Title: Proteome of human MCF7 breast cancer cells after a short doxorubicin exposure [1-259 of 2594]

MCF7 is an estrogen receptor-positive, luminal A breast carcinoma cell line that naturally expresses high levels of the microRNA miR-200c. Here the unmodified parental cells were exposed to 5 µM doxorubicin for 6 hours before whole-cell lysis. Doxorubicin is an anthracycline chemotherapeutic that intercalates into DNA and poisons topoisomerase II.

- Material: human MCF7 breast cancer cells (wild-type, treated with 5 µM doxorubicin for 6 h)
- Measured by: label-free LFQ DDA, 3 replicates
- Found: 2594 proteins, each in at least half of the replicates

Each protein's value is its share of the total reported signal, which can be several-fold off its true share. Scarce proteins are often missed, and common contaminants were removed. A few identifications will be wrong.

- KRT8 (Keratin, type II cytoskeletal 8); 82000 ppm
- ACTG1 (Actin, cytoplasmic 2); 51000 ppm
- KRT18 (Keratin, type I cytoskeletal 18); 37000 ppm
- GAPDH (Glyceraldehyde-3-phosphate dehydrogenase); 22000 ppm
- KRT19 (Keratin, type I cytoskeletal 19); 16000 ppm
- ALDOA (Fructose-bisphosphate aldolase A); 16000 ppm
- H4C1 (Histone H4); 15000 ppm
- EEF1A1/EEF1A1P5 (Elongation factor 1-alpha 1); 15000 ppm
- H2AC20/H2AC18 (Histone H2A type 2-C); 13000 ppm
- HSP90AA1 (Heat shock protein HSP 90-alpha); 13000 ppm
- HSPB1 (Heat shock protein beta-1); 12000 ppm
- TUBA1B (Tubulin alpha-1B chain); 11000 ppm
- FASN (Fatty acid synthase); 11000 ppm
- TUBB4B (Tubulin beta-4B chain); 11000 ppm
- H2BC14/H2BC15/H2BC9/… (Histone H2B type 1-M); 11000 ppm
- PKM (Pyruvate kinase PKM); 9900 ppm
- HSP90AB1 (Heat shock protein HSP 90-beta); 8800 ppm
- H3C1/H3-4/H3-5 (Histone H3.1); 8200 ppm
- EEF2 (Elongation factor 2); 8200 ppm
- PPIA (Peptidyl-prolyl cis-trans isomerase A); 7500 ppm
- HSPA8 (Heat shock cognate 71 kDa protein); 7400 ppm
- ENO1 (Alpha-enolase); 7400 ppm
- TMSB4X (Thymosin beta-4); 6000 ppm
- HSPD1 (60 kDa heat shock protein, mitochondrial); 6000 ppm
- FLNA (Filamin-A); 5500 ppm
- YWHAZ (14-3-3 protein zeta/delta); 5300 ppm
- G6PD (Glucose-6-phosphate 1-dehydrogenase); 5300 ppm
- UGDH (UDP-glucose 6-dehydrogenase); 5100 ppm
- CLTC (Clathrin heavy chain 1); 4600 ppm
- ACTC1/ACTG2/ACTA2/… (Actin, alpha cardiac muscle 1); 4500 ppm
- NPM1 (Nucleophosmin); 4400 ppm
- PFN1 (Profilin-1); 4100 ppm
- CFL1 (Cofilin-1); 3900 ppm
- NME1 (Nucleoside diphosphate kinase A); 3900 ppm
- HSPA5 (Endoplasmic reticulum chaperone BiP); 3600 ppm
- ATP5F1B (ATP synthase F(1) complex subunit beta, mitochondrial); 3500 ppm
- HNRNPA2B1 (Heterogeneous nuclear ribonucleoproteins A2/B1); 3500 ppm
- ACTN4 (Alpha-actinin-4); 3400 ppm
- H1-4 (Histone H1.4); 3300 ppm
- EIF4A1 (Eukaryotic initiation factor 4A-I); 3200 ppm
- HSPA1B/HSPA1A (Heat shock 70 kDa protein 1B); 3100 ppm
- YWHAE (14-3-3 protein epsilon); 3100 ppm
- LDHA (L-lactate dehydrogenase A chain); 3000 ppm
- PGK1 (Phosphoglycerate kinase 1); 3000 ppm
- HNRNPK (Heterogeneous nuclear ribonucleoprotein K); 3000 ppm
- CALM3/CALM2/CALM1 (Calmodulin-3); 3000 ppm
- NCL (Nucleolin); 2900 ppm
- TPM4 (Tropomyosin alpha-4 chain); 2900 ppm
- HNRNPU (Heterogeneous nuclear ribonucleoprotein U); 2700 ppm
- PRDX1 (Peroxiredoxin-1); 2600 ppm
- CTSD (Cathepsin D); 2600 ppm
- TKT (Transketolase); 2500 ppm
- PLEC (Plectin); 2500 ppm
- P4HB (Protein disulfide-isomerase); 2500 ppm
- EEF1G (Elongation factor 1-gamma); 2400 ppm
- AHNAK (Neuroblast differentiation-associated protein AHNAK); 2400 ppm
- VCP (Transitional endoplasmic reticulum ATPase); 2400 ppm
- ATP5F1A (ATP synthase F(1) complex subunit alpha, mitochondrial); 2400 ppm
- TUBB (Tubulin beta chain); 2400 ppm
- CSE1L (Exportin-2); 2300 ppm
- FKBP4 (Peptidyl-prolyl cis-trans isomerase FKBP4); 2300 ppm
- HNRNPA1/HNRNPA1L2 (Heterogeneous nuclear ribonucleoprotein A1); 2300 ppm
- HMGB1 (High mobility group protein B1); 2200 ppm
- CRABP2 (Cellular retinoic acid-binding protein 2); 2200 ppm
- SLC25A5 (ADP/ATP translocase 2); 2100 ppm
- GDI2 (Rab GDP dissociation inhibitor beta); 2100 ppm
- PRKDC (DNA-dependent protein kinase catalytic subunit); 2100 ppm
- GPI (Glucose-6-phosphate isomerase); 2100 ppm
- NHERF1 (Na(+)/H(+) exchange regulatory cofactor NHE-RF1); 2100 ppm
- TRIM28 (Transcription intermediary factor 1-beta); 2000 ppm
- UBA1 (Ubiquitin-like modifier-activating enzyme 1); 2000 ppm
- HSP90B1 (Endoplasmin); 2000 ppm
- HSPE1 (10 kDa heat shock protein, mitochondrial); 1900 ppm
- RAN (GTP-binding nuclear protein Ran); 1900 ppm
- MYH9 (Myosin-9); 1900 ppm
- HNRNPC/HNRNPCL1/HNRNPCL2/… (Heterogeneous nuclear ribonucleoproteins C1/C2); 1900 ppm
- H1-5 (Histone H1.5); 1900 ppm
- CALR (Calreticulin); 1800 ppm
- RACK1 (Small ribosomal subunit protein RACK1); 1800 ppm
- AARS1 (Alanine--tRNA ligase, cytoplasmic); 1800 ppm
- DYNC1H1 (Cytoplasmic dynein 1 heavy chain 1); 1800 ppm
- TPI1 (Triosephosphate isomerase); 1700 ppm
- DHX9 (ATP-dependent RNA helicase A); 1700 ppm
- LMNA (Prelamin-A/C); 1700 ppm
- ANXA2/ANXA2P2 (Annexin A2); 1700 ppm
- RPS3 (Small ribosomal subunit protein uS3); 1700 ppm
- PRDX6 (Peroxiredoxin-6); 1700 ppm
- FBP1 (Fructose-1,6-bisphosphatase 1); 1700 ppm
- YWHAB (14-3-3 protein beta/alpha); 1600 ppm
- STIP1 (Stress-induced-phosphoprotein 1); 1600 ppm
- MTHFD1 (C-1-tetrahydrofolate synthase, cytoplasmic); 1600 ppm
- IDH2 (Isocitrate dehydrogenase [NADP], mitochondrial); 1600 ppm
- GANAB (Neutral alpha-glucosidase AB); 1600 ppm
- HSPA9 (Stress-70 protein, mitochondrial); 1500 ppm
- ATIC (Bifunctional purine biosynthesis protein ATIC); 1500 ppm
- DDX5 (Probable ATP-dependent RNA helicase DDX5); 1500 ppm
- PCBP1 (Poly(rC)-binding protein 1); 1500 ppm
- RPS3A (Small ribosomal subunit protein eS1); 1500 ppm
- RPSA (Small ribosomal subunit protein uS2); 1500 ppm
- CLIC1 (Chloride intracellular channel protein 1); 1500 ppm
- HNRNPA3 (Heterogeneous nuclear ribonucleoprotein A3); 1500 ppm
- EEF1A2 (Elongation factor 1-alpha 2); 1400 ppm
- HNRNPM (Heterogeneous nuclear ribonucleoprotein M); 1400 ppm
- FLNB (Filamin-B); 1400 ppm
- ALDOC (Fructose-bisphosphate aldolase C); 1400 ppm
- EPPK1 (Epiplakin); 1400 ppm
- EEF1D (Elongation factor 1-delta); 1400 ppm
- SET/SETSIP (Protein SET); 1400 ppm
- XRCC6 (X-ray repair cross-complementing protein 6); 1400 ppm
- PGAM1 (Phosphoglycerate mutase 1); 1400 ppm
- LRPPRC (Leucine-rich PPR motif-containing protein, mitochondrial); 1300 ppm
- MIF (Macrophage migration inhibitory factor); 1300 ppm
- RPS8 (Small ribosomal subunit protein eS8); 1300 ppm
- XRCC5 (X-ray repair cross-complementing protein 5); 1300 ppm
- PABPC1 (Polyadenylate-binding protein 1); 1300 ppm
- TCP1 (T-complex protein 1 subunit alpha); 1300 ppm
- CCT2 (T-complex protein 1 subunit beta); 1300 ppm
- AHCY (Adenosylhomocysteinase); 1300 ppm
- SYNCRIP (Heterogeneous nuclear ribonucleoprotein Q); 1200 ppm
- MDH2 (Malate dehydrogenase, mitochondrial); 1200 ppm
- RPL4 (Large ribosomal subunit protein uL4); 1200 ppm
- PEBP1 (Phosphatidylethanolamine-binding protein 1); 1200 ppm
- CAND1 (Cullin-associated NEDD8-dissociated protein 1); 1200 ppm
- CCT4 (T-complex protein 1 subunit delta); 1200 ppm
- EIF5A/EIF5AL1 (Eukaryotic translation initiation factor 5A-1); 1200 ppm
- RPL7A (Large ribosomal subunit protein eL8); 1200 ppm
- NONO (Non-POU domain-containing octamer-binding protein); 1200 ppm
- SFPQ (Splicing factor, proline- and glutamine-rich); 1200 ppm
- CCT5 (T-complex protein 1 subunit epsilon); 1200 ppm
- YWHAQ (14-3-3 protein theta); 1200 ppm
- RPLP2 (Large ribosomal subunit protein P2); 1200 ppm
- NME2/NME2P1 (Nucleoside diphosphate kinase B); 1100 ppm
- TUFM (Elongation factor Tu, mitochondrial); 1100 ppm
- TAGLN2 (Transgelin-2); 1100 ppm
- RPLP0/RPLP0P6 (Large ribosomal subunit protein uL10); 1100 ppm
- HNRNPL (Heterogeneous nuclear ribonucleoprotein L); 1100 ppm
- PPIB (Peptidyl-prolyl cis-trans isomerase B); 1100 ppm
- PA2G4 (Proliferation-associated protein 2G4); 1100 ppm
- IQGAP1 (Ras GTPase-activating-like protein IQGAP1); 1100 ppm
- PTBP1 (Polypyrimidine tract-binding protein 1); 1100 ppm
- KPNB1 (Importin subunit beta-1); 1000 ppm
- HNRNPD (Heterogeneous nuclear ribonucleoprotein D0); 1000 ppm
- RPS12 (Small ribosomal subunit protein eS12); 1000 ppm
- APRT (Adenine phosphoribosyltransferase); 1000 ppm
- RPL7 (Large ribosomal subunit protein uL30); 1000 ppm
- PTMA (Prothymosin alpha); 1000 ppm
- SND1 (Staphylococcal nuclease domain-containing protein 1); 990 ppm
- PRDX2 (Peroxiredoxin-2); 990 ppm
- RPS4X (Small ribosomal subunit protein eS4, X isoform); 980 ppm
- RPS2 (Small ribosomal subunit protein uS5); 970 ppm
- PPP2R1A (Serine/threonine-protein phosphatase 2A 65 kDa regulatory subunit A alpha isoform); 970 ppm
- S100A11 (Protein S100-A11); 970 ppm
- ILF3 (Interleukin enhancer-binding factor 3); 960 ppm
- CPNE3 (Copine-3); 960 ppm
- CCT8 (T-complex protein 1 subunit theta); 960 ppm
- ARHGDIA (Rho GDP-dissociation inhibitor 1); 960 ppm
- CCT3 (T-complex protein 1 subunit gamma); 950 ppm
- PDIA3 (Protein disulfide-isomerase A3); 950 ppm
- CBX3 (Chromobox protein homolog 3); 940 ppm
- PFKP (ATP-dependent 6-phosphofructokinase, platelet type); 930 ppm
- RPS16 (Small ribosomal subunit protein uS9); 920 ppm
- RPS9 (Small ribosomal subunit protein uS4); 920 ppm
- RPL6 (Large ribosomal subunit protein eL6); 890 ppm
- RPL13 (Large ribosomal subunit protein eL13); 890 ppm
- KARS1 (Lysine--tRNA ligase); 880 ppm
- SF3B3 (Splicing factor 3B subunit 3); 880 ppm
- PARK7 (Parkinson disease protein 7); 880 ppm
- MYL6 (Myosin light polypeptide 6); 870 ppm
- RPS6 (Small ribosomal subunit protein eS6); 870 ppm
- HNRNPF (Heterogeneous nuclear ribonucleoprotein F); 870 ppm
- H2BC21/H2BC3/H2BC17/… (Histone H2B type 2-E); 860 ppm
- HNRNPH1 (Heterogeneous nuclear ribonucleoprotein H); 850 ppm
- CCT7 (T-complex protein 1 subunit eta); 850 ppm
- ACAD9 (Complex I assembly factor ACAD9, mitochondrial); 850 ppm
- SERPINH1 (Serpin H1); 850 ppm
- PAICS (Bifunctional phosphoribosylaminoimidazole carboxylase/phosphoribosylaminoimidazole succinocarboxamide synthetase); 840 ppm
- MATR3 (Matrin-3); 830 ppm
- CS (Citrate synthase, mitochondrial); 820 ppm
- RBMX/RBMXL1 (RNA-binding motif protein, X chromosome); 820 ppm
- EIF4G1 (Eukaryotic translation initiation factor 4 gamma 1); 820 ppm
- ARF1 (ADP-ribosylation factor 1); 820 ppm
- TUBB8 (Tubulin beta-8 chain); 810 ppm
- ACLY (ATP-citrate synthase); 800 ppm
- LMNB1 (Lamin-B1); 800 ppm
- RPL3 (Large ribosomal subunit protein uL3); 800 ppm
- PDIA4 (Protein disulfide-isomerase A4); 800 ppm
- SHMT2 (Serine hydroxymethyltransferase, mitochondrial); 800 ppm
- RPL10A (Large ribosomal subunit protein uL1); 800 ppm
- H2AZ2/H2AZ1 (Histone H2A.V); 790 ppm
- RPL5 (Large ribosomal subunit protein uL18); 790 ppm
- HDGF (Hepatoma-derived growth factor); 780 ppm
- RPS7 (Small ribosomal subunit protein eS7); 780 ppm
- HSPA4 (Heat shock 70 kDa protein 4); 760 ppm
- HADHA (Trifunctional enzyme subunit alpha, mitochondrial); 750 ppm
- CTTN (Src substrate cortactin); 740 ppm
- DDB1 (DNA damage-binding protein 1); 740 ppm
- ACTR3 (Actin-related protein 3); 740 ppm
- EIF3B (Eukaryotic translation initiation factor 3 subunit B); 730 ppm
- PDCD6IP (Programmed cell death 6-interacting protein); 730 ppm
- EPRS1 (Bifunctional glutamate/proline--tRNA ligase); 730 ppm
- RPS13 (Small ribosomal subunit protein uS15); 720 ppm
- PHB2 (Prohibitin-2); 720 ppm
- PDIA6 (Protein disulfide-isomerase A6); 710 ppm
- PRKCSH (Glucosidase 2 subunit beta); 710 ppm
- TBCA (Tubulin-specific chaperone A); 710 ppm
- COPA (Coatomer subunit alpha); 710 ppm
- RPS20 (Small ribosomal subunit protein uS10); 710 ppm
- SNRNP200 (U5 small nuclear ribonucleoprotein 200 kDa helicase); 710 ppm
- MCM7 (DNA replication licensing factor MCM7); 700 ppm
- GCN1 (Stalled ribosome sensor GCN1); 700 ppm
- PRPF8 (Pre-mRNA-processing-splicing factor 8); 700 ppm
- TALDO1 (Transaldolase); 700 ppm
- CA2 (Carbonic anhydrase 2); 690 ppm
- PGD (6-phosphogluconate dehydrogenase, decarboxylating); 690 ppm
- RPS11 (Small ribosomal subunit protein uS17); 690 ppm
- WDR1 (WD repeat-containing protein 1); 690 ppm
- DDX39B (Spliceosome RNA helicase DDX39B); 680 ppm
- HMGB2 (High mobility group protein B2); 680 ppm
- ANXA5 (Annexin A5); 660 ppm
- RAB1B/RAB1C (Ras-related protein Rab-1B); 660 ppm
- MCM6 (DNA replication licensing factor MCM6); 650 ppm
- LGALS3 (Galectin-3); 650 ppm
- RPS14 (Small ribosomal subunit protein uS11); 650 ppm
- RBBP7 (Histone-binding protein RBBP7); 650 ppm
- ATP2A2 (Sarcoplasmic/endoplasmic reticulum calcium ATPase 2); 650 ppm
- YWHAG (14-3-3 protein gamma); 650 ppm
- COPB1 (Coatomer subunit beta); 650 ppm
- DDX3X/DDX3Y (ATP-dependent RNA helicase DDX3X); 640 ppm
- DSP (Desmoplakin); 640 ppm
- TXN (Thioredoxin); 640 ppm
- TOP1 (DNA topoisomerase 1); 640 ppm
- PSMA1 (Proteasome subunit alpha type-1); 630 ppm
- PCNA (Proliferating cell nuclear antigen); 630 ppm
- MCM3 (DNA replication licensing factor MCM3); 630 ppm
- RPS15A (Small ribosomal subunit protein uS8); 620 ppm
- RPL27 (Large ribosomal subunit protein eL27); 620 ppm
- CACYBP (Calcyclin-binding protein); 620 ppm
- H1-2 (Histone H1.2); 620 ppm
- AP1B1 (AP-1 complex subunit beta-1); 620 ppm
- ISOC1 (Isochorismatase domain-containing protein 1); 610 ppm
- RPS18 (Small ribosomal subunit protein uS13); 610 ppm
- IDH1 (Isocitrate dehydrogenase [NADP] cytoplasmic); 610 ppm
- SF3B1 (Splicing factor 3B subunit 1); 610 ppm
- RPL12 (Large ribosomal subunit protein uL11); 610 ppm
- TMSB10 (Thymosin beta-10); 610 ppm
- HSPH1 (Heat shock protein 105 kDa); 600 ppm
- RDX (Radixin); 600 ppm
- RPL8 (Large ribosomal subunit protein uL2); 600 ppm
- PSME1 (Proteasome activator complex subunit 1); 600 ppm
- HK1 (Hexokinase-1); 600 ppm
- GSTM3 (Glutathione S-transferase Mu 3); 600 ppm
- HUWE1 (E3 ubiquitin-protein ligase HUWE1); 600 ppm
- ATP1A1 (Sodium/potassium-transporting ATPase subunit alpha-1); 590 ppm
- MCM2 (DNA replication licensing factor MCM2); 590 ppm
- CCT6A (T-complex protein 1 subunit zeta); 590 ppm
- RAD23B (UV excision repair protein RAD23 homolog B); 590 ppm
- NUMA1 (Nuclear mitotic apparatus protein 1); 590 ppm
- TLN1 (Talin-1); 590 ppm
- ILF2 (Interleukin enhancer-binding factor 2); 590 ppm

The simple epithelial keratins 8, 18 and 19 lead the list, as expected for a luminal breast carcinoma line, followed by actin, glycolytic enzymes, histones and chaperones. The estrogen-responsive protein GREB1 is detected at a low level.